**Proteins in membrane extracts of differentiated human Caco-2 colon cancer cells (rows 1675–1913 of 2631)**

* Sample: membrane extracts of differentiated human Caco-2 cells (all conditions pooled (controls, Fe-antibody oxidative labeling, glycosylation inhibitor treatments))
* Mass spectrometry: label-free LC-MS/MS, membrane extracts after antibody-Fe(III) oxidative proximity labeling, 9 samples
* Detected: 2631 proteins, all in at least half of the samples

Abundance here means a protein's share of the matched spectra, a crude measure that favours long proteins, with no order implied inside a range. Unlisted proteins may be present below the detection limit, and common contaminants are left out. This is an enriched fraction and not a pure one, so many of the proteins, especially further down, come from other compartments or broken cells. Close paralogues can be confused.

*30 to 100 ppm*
ATP-binding cassette sub-family E member 1 (ABCE1) [P61221]; Acyl-CoA-binding domain-containing protein 4 (ACBD4) [Q8NC06]; ATP-citrate synthase (ACLY) [P53396]; Lysosomal acid phosphatase (ACP2) [P11117]; Actin, alpha skeletal muscle (ACTA1) [P68133]; Actin, alpha cardiac muscle 1 (ACTC1) [P68032]; Alpha-adducin (ADD1) [P35611]; Gamma-adducin (ADD3) [Q9UEY8]; Adenylosuccinate lyase (ADSL) [P30566]; 1-acyl-sn-glycerol-3-phosphate acyltransferase epsilon (AGPAT5) [Q9NUQ2]; Aminoacyl tRNA synthase complex-interacting multifunctional protein 2 (AIMP2) [Q13155]; Dol-P-Glc:Glc(2)Man(9)GlcNAc(2)-PP-Dol alpha-1,2-glucosyltransferase (ALG10/ALG10B) [Q5BKT4]; Dolichyl pyrophosphate Man9GlcNAc2 alpha-1,3-glucosyltransferase (ALG6) [Q9Y672]; Protein amnionless (AMN) [Q9BXJ7]; Rabankyrin-5 (ANKFY1) [Q9P2R3]; AP-1 complex subunit mu-1 (AP1M1) [Q9BXS5]; Rho GTPase-activating protein 1 (ARHGAP1) [Q07960]; Rho guanine nucleotide exchange factor 16 (ARHGEF16) [Q5VV41]; Armadillo repeat-containing protein 1 (ARMC1) [Q9NVT9]; Asialoglycoprotein receptor 1 (ASGR1) [P07306]; ATPase family AAA domain-containing protein 3B (ATAD3B) [Q5T9A4]; Serine-protein kinase ATM (ATM) [Q13315]; BET1 homolog (BET1) [O15155]; BET1-like protein (BET1L) [Q9NYM9]; Serine hydrolase BPHL (BPHL) [Q86WA6]; UPF0669 protein C6orf120 (C6orf120) [Q7Z4R8]; Calpain-1 catalytic subunit (CAPN1) [P07384]; Calpain small subunit 1 (CAPNS1) [P04632]; F-actin-capping protein subunit alpha-2 (CAPZA2) [P47755]; Coiled-coil domain-containing protein 134 (CCDC134) [Q9H6E4].
CDC42 small effector protein 2 (CDC42SE2) [Q9NRR3]; CDP-diacylglycerol--inositol 3-phosphatidyltransferase (CDIPT) [O14735]; CDK5 regulatory subunit-associated protein 3 (CDK5RAP3) [Q96JB5]; Ceramide synthase 1 (CERS1) [P27544]; Ceramide synthase 5 (CERS5) [Q8N5B7]; Cystic fibrosis transmembrane conductance regulator (CFTR) [P13569]; Charged multivesicular body protein 1a (CHMP1A) [Q9HD42]; Charged multivesicular body protein 6 (CHMP6) [Q96FZ7]; Chromatin target of PRMT1 protein (CHTOP) [Q9Y3Y2]; Battenin (CLN3) [Q13286]; CKLF-like MARVEL transmembrane domain-containing protein 4 (CMTM4) [Q8IZR5]; Cordon-bleu protein-like 1 (COBLL1) [Q53SF7]; Procollagen galactosyltransferase 1 (COLGALT1) [Q8NBJ5]; Coatomer subunit beta' (COPB2) [P35606]; Atypical kinase COQ8A, mitochondrial (COQ8A) [Q8NI60]; Cytochrome c oxidase subunit 7A2, mitochondrial (COX7A2) [P14406]; Cytochrome c oxidase subunit 7A2-like, mitochondrial (COX7A2L) [O14548]; Cystatin-B (CSTB) [P04080]; Cytochrome b-245 chaperone 1 (CYBC1) [Q9BQA9]; Aspartate--tRNA ligase, cytoplasmic (DARS1) [P14868]; L-xylulose reductase (DCXR) [Q7Z4W1]; Sphingolipid delta(4)-desaturase DES1 (DEGS1) [O15121]; ATP-dependent RNA helicase DHX15 (DHX15) [O43143]; Divergent protein kinase domain 2A (DIPK2A) [Q8NDZ4]; Distal membrane-arm assembly complex protein 1 (DMAC1) [Q96GE9]; DnaJ homolog subfamily B member 1 (DNAJB1) [P25685]; Aspartyl aminopeptidase (DNPEP) [Q9ULA0]; Dolichyldiphosphatase 1 (DOLPP1) [Q86YN1]; Dipeptidyl peptidase 2 (DPP7) [Q9UHL4]; Cytoplasmic dynein 1 light intermediate chain 1 (DYNC1LI1) [Q9Y6G9].
E3 ubiquitin-protein ligase DZIP3 (DZIP3) [Q86Y13]; Proteasome adapter and scaffold protein ECM29 (ECPAS) [Q5VYK3]; Interferon-induced, double-stranded RNA-activated protein kinase (EIF2AK2) [P19525]; Eukaryotic translation initiation factor 3 subunit F (EIF3F) [O00303]; Eukaryotic initiation factor 4A-II (EIF4A2) [Q14240]; ER membrane protein complex subunit 6 (EMC6) [Q9BV81]; Protein enabled homolog (ENAH) [Q8N8S7]; Ectonucleoside triphosphate diphosphohydrolase 2 (ENTPD2) [Q9Y5L3]; Ectonucleoside triphosphate diphosphohydrolase 8 (ENTPD8) [Q5MY95]; Enhancer of rudimentary homolog (ERH) [P84090]; Exonuclease 3'-5' domain-containing protein 2 (EXD2) [Q9NVH0]; Oxaloacetate tautomerase FAHD1, mitochondrial (FAHD1) [Q6P587]; Protein FAM83F (FAM83F) [Q8NEG4]; FAST kinase domain-containing protein 5, mitochondrial (FASTKD5) [Q7L8L6]; Protocadherin Fat 1 (FAT1) [Q14517]; Choline/ethanolamine transporter FLVCR1 (FLVCR1) [Q9Y5Y0]; FUN14 domain-containing protein 2 (FUNDC2) [Q9BWH2]; Glucose-6-phosphatase 3 (G6PC3) [Q9BUM1]; Glycine--tRNA ligase (GARS1) [P41250]; Glutamine amidotransferase-like class 1 domain-containing protein 3, mitochondrial (GATD3) [P0DPI2]; Glutaryl-CoA dehydrogenase, mitochondrial (GCDH) [Q92947]; Beta-galactosidase (GLB1) [P16278]; Glycerol-3-phosphate acyltransferase 3 (GPAT3) [Q53EU6]; General transcription factor 3C polypeptide 1 (GTF3C1) [Q12789]; Glucoside xylosyltransferase 1 (GXYLT1) [Q4G148]; Glycogenin-2 (GYG2) [O15488]; Histone H2B type 1-J (H2BC11/H2BC17/H2BC3/…) [P06899]; Histidine--tRNA ligase, mitochondrial (HARS2) [P49590]; HLA class I histocompatibility antigen, alpha chain E (HLA-E) [P13747]; Serine protease hepsin (HPN) [P05981].
Serine protease HTRA2, mitochondrial (HTRA2) [O43464]; Insulin-like growth factor 2 (IGF2) [P01344]; Cytokine receptor common subunit gamma (IL2RG) [P31785]; Importin-4 (IPO4) [Q8TEX9]; Lysine--tRNA ligase (KARS1) [Q15046]; Kinase D-interacting substrate of 220 kDa (KIDINS220) [Q9ULH0]; Kin of IRRE-like protein 1 (KIRREL1) [Q96J84]; Keratinocyte-associated protein 3 (KRTCAP3) [Q53RY4]; Laminin subunit gamma-2 (LAMC2) [Q13753]; Leucine--tRNA ligase, mitochondrial (LARS2) [Q15031]; LETM1 domain-containing protein 1 (LETMD1) [Q6P1Q0]; Lysophosphatidylcholine acyltransferase 1 (LPCAT1) [Q8NF37]; Lysophospholipid acyltransferase LPCAT4 (LPCAT4) [Q643R3]; Putative RNA-binding protein Luc7-like 2 (LUC7L2) [Q9Y383]; Tyrosine-protein kinase Lyn (LYN) [P07948]; Acyl-protein thioesterase 1 (LYPLA1) [O75608]; Acyl-protein thioesterase 2 (LYPLA2) [O95372]; MARVEL domain-containing protein 2 (MARVELD2) [Q8N4S9]; MARVEL domain-containing protein 3 (MARVELD3) [Q96A59]; Mitoguardin 1 (MIGA1) [Q8NAN2]; Mitochondrial intermediate peptidase (MIPEP) [Q99797]; 3-mercaptopyruvate sulfurtransferase (MPST) [P25325]; Large ribosomal subunit protein bL17m (MRPL17) [Q9NRX2]; Large ribosomal subunit protein uL2m (MRPL2) [Q5T653]; Small ribosomal subunit protein uS17m (MRPS17) [Q9Y2R5]; Small ribosomal subunit protein mS31 (MRPS31) [Q92665]; Small ribosomal subunit protein uS7m (MRPS7) [Q9Y2R9]; Exosome RNA helicase MTR4 (MTREX) [P42285]; Myeloid-associated differentiation marker (MYADM) [Q96S97]; Unconventional myosin-Vb (MYO5B) [Q9ULV0].
Nicotinamide phosphoribosyltransferase (NAMPT) [P43490]; Condensin complex subunit 1 (NCAPD2) [Q15021]; NADH dehydrogenase [ubiquinone] 1 beta subcomplex subunit 1 (NDUFB1) [O75438]; NADH dehydrogenase [ubiquinone] 1 beta subcomplex subunit 2, mitochondrial (NDUFB2) [O95178]; NADH dehydrogenase [ubiquinone] 1 beta subcomplex subunit 3 (NDUFB3) [O43676]; NADH dehydrogenase [ubiquinone] iron-sulfur protein 8, mitochondrial (NDUFS8) [O00217]; NF-X1-type zinc finger protein NFXL1 (NFXL1) [Q6ZNB6]; Normal mucosa of esophagus-specific gene 1 protein (NMES1) [Q9C002]; Nucleolar complex protein 4 homolog (NOC4L) [Q9BVI4]; 28S rRNA (cytosine(4447)-C(5))-methyltransferase (NOP2) [P46087]; Nucleolar protein 9 (NOP9) [Q86U38]; Overexpressed in colon carcinoma 1 protein (OCC1) [Q8TAD7]; Bifunctional phosphoribosylaminoimidazole carboxylase/phosphoribosylaminoimidazole succinocarboxamide synthetase (PAICS) [P22234]; Serine/threonine-protein kinase PAK 4 (PAK4) [O96013]; Partitioning defective 6 homolog beta (PARD6B) [Q9BYG5]; Presenilin-associated rhomboid-like protein, mitochondrial (PARL) [Q9H300]; Protein polybromo-1 (PBRM1) [Q86U86]; Propionyl-CoA carboxylase beta chain, mitochondrial (PCCB) [P05166]; Programmed cell death protein 6 (PDCD6) [O75340]; Plasmanylethanolamine desaturase 1 (PEDS1) [A5PLL7]; Peroxisomal ATPase PEX1 (PEX1) [O43933]; Phytanoyl-CoA dioxygenase, peroxisomal (PHYH) [O14832]; Serine/threonine-protein kinase N2 (PKN2) [Q16513]; Phospholipase D1 (PLD1) [Q13393]; Pleckstrin-2 (PLEK2) [Q9NYT0]; Plasminogen receptor (KT) (PLGRKT) [Q9HBL7]; Phospholipid scramblase 1 (PLSCR1) [O15162]; Polymerase delta-interacting protein 3 (POLDIP3) [Q9BY77]; Peptidyl-prolyl cis-trans isomerase F, mitochondrial (PPIF) [P30405]; Proline-rich protein 15-like protein (PRR15L) [Q9BU68].
26S proteasome non-ATPase regulatory subunit 5 (PSMD5) [Q16401]; Polypyrimidine tract-binding protein 3 (PTBP3) [O95758]; Prostaglandin E synthase 2 (PTGES2) [Q9H7Z7]; Tyrosine-protein phosphatase non-receptor type 23 (PTPN23) [Q9H3S7]; Nicotinate-nucleotide pyrophosphorylase [carboxylating] (QPRT) [Q15274]; Rab11 family-interacting protein 1 (RAB11FIP1) [Q6WKZ4]; Ras-related protein Rab-24 (RAB24) [Q969Q5]; Ras-related protein Rab-8B (RAB8B) [Q92930]; Ribonucleoprotein PTB-binding 1 (RAVER1) [Q8IY67]; RNA-binding protein 25 (RBM25) [P49756]; CAAX prenyl protease 2 (RCE1) [Q9Y256]; Receptor expression-enhancing protein 3 (REEP3) [Q6NUK4]; E3 ubiquitin-protein ligase RNF170 (RNF170) [Q96K19]; Large ribosomal subunit protein uL23 (RPL23A) [P62750]; Small ribosomal subunit protein uS2 (RPSA) [P08865]; Ras-related protein R-Ras (RRAS) [P10301]; Lathosterol oxidase (SC5D) [O75845]; Secretory carrier-associated membrane protein 4 (SCAMP4) [Q969E2]; SCY1-like protein 2 (SCYL2) [Q6P3W7]; Septin-10 (SEPTIN10) [Q9P0V9]; SERPINE1 mRNA-binding protein 1 (SERBP1) [Q8NC51]; Monocarboxylate transporter 10 (SLC16A10) [Q8TF71]; Excitatory amino acid transporter 1 (SLC1A3) [P43003]; Sodium-dependent phosphate transporter 2 (SLC20A2) [Q08357]; Mitochondrial outer membrane protein SLC25A46 (SLC25A46) [Q96AG3]; Long-chain fatty acid transport protein 1 (SLC27A1) [Q6PCB7]; Solute carrier family 2, facilitated glucose transporter member 8 (SLC2A8) [Q9NY64]; Zinc transporter 6 (SLC30A6) [Q6NXT4]; Zinc transporter 7 (SLC30A7) [Q8NEW0]; UDP-N-acetylglucosamine transporter (SLC35A3) [Q9Y2D2].
Nucleotide sugar transporter SLC35B4 (SLC35B4) [Q969S0]; Nucleotide sugar transporter SLC35D1 (SLC35D1) [Q9NTN3]; Solute carrier family 35 member E1 (SLC35E1) [Q96K37]; Sodium-coupled neutral amino acid transporter 3 (SLC38A3) [Q99624]; Neutral amino acid transporter 9 (SLC38A9) [Q8NBW4]; Organic solute transporter subunit beta (SLC51B) [Q86UW2]; Sodium- and chloride-dependent taurine transporter (SLC6A6) [P31641]; Y+L amino acid transporter 2 (SLC7A6) [Q92536]; Acid sphingomyelinase-like phosphodiesterase 3b (SMPDL3B) [Q92485]; Spatacsin (SPG11) [Q96JI7]; Sequestosome-1 (SQSTM1) [Q13501]; Signal recognition particle subunit SRP54 (SRP54) [P61011]; Single-stranded DNA-binding protein, mitochondrial (SSBP1) [Q04837]; Signal transducing adapter molecule 1 (STAM) [Q92783]; Serine/threonine-protein kinase 26 (STK26) [Q9P289]; Nesprin-3 (SYNE3) [Q6ZMZ3]; Protein SYS1 homolog (SYS1) [Q8N2H4]; Transcription factor A, mitochondrial (TFAM) [Q00059]; Mitochondrial import inner membrane translocase subunit Tim9 (TIMM9) [Q9Y5J7]; Tight junction protein 2 (TJP2) [Q9UDY2]; Transmembrane protein 135 (TMEM135) [Q86UB9]; Protein kish-A (TMEM167A) [Q8TBQ9]; Transmembrane protein 168 (TMEM168) [Q9H0V1]; Transmembrane protein 181 (TMEM181) [Q9P2C4]; Transmembrane protein 185B (TMEM185B) [Q9H7F4]; Transmembrane protein 59 (TMEM59) [Q9BXS4]; DGAT1/2-independent enzyme synthesizing storage lipids (TMEM68) [Q96MH6]; Transmembrane protein 70, mitochondrial (TMEM70) [Q9BUB7]; Transportin-3 (TNPO3) [Q9Y5L0]; Target of Myb1 membrane trafficking protein (TOM1) [O60784].
TOM1-like protein 2 (TOM1L2) [Q6ZVM7]; Translocating chain-associated membrane protein 2 (TRAM2) [Q15035]; Tsukushi (TSKU) [Q8WUA8]; Tetraspanin-14 (TSPAN14) [Q8NG11]; Tetratricopeptide repeat protein 7A (TTC7A) [Q9ULT0]; Splicing factor U2AF 35 kDa subunit (U2AF1) [Q01081]; U2 snRNP-associated SURP motif-containing protein (U2SURP) [O15042]; Uveal autoantigen with coiled-coil domains and ankyrin repeats (UACA) [Q9BZF9]; Ubiquitin-conjugating enzyme E2 D3 (UBE2D3/UBE2D2) [P61077]; UTP--glucose-1-phosphate uridylyltransferase (UGP2) [Q16851]; Ubiquinol-cytochrome c reductase complex assembly factor 1 (UQCC1) [Q9NVA1]; Ubiquinol-cytochrome c reductase complex assembly factor 2 (UQCC2) [Q9BRT2]; Ubiquinol-cytochrome-c reductase complex assembly factor 3 (UQCC3) [Q6UW78]; Vesicle transport protein USE1 (USE1) [Q9NZ43]; Ubiquitin carboxyl-terminal hydrolase 14 (USP14) [P54578]; Ubiquitin carboxyl-terminal hydrolase 7 (USP7) [Q93009]; Ubiquitin carboxyl-terminal hydrolase 9X (USP9X) [Q93008]; Protein VAC14 homolog (VAC14) [Q08AM6]; Vinculin (VCL) [P18206]; Vacuolar protein sorting-associated protein 26A (VPS26A) [O75436]; Vacuolar protein sorting-associated protein 29 (VPS29) [Q9UBQ0]; Vacuolar protein sorting-associated protein 4A (VPS4A) [Q9UN37]; Vacuolar protein sorting-associated protein VTA1 homolog (VTA1) [Q9NP79]; WD repeat and FYVE domain-containing protein 1 (WDFY1) [Q8IWB7]; Xaa-Pro aminopeptidase 2 (XPNPEP2) [O43895]; Exportin-5 (XPO5) [Q9HAV4]; Protein YIPF5 (YIPF5) [Q969M3]; Palmitoyltransferase ZDHHC13 (ZDHHC13) [Q8IUH4]; Palmitoyltransferase ZDHHC3 (ZDHHC3) [Q9NYG2].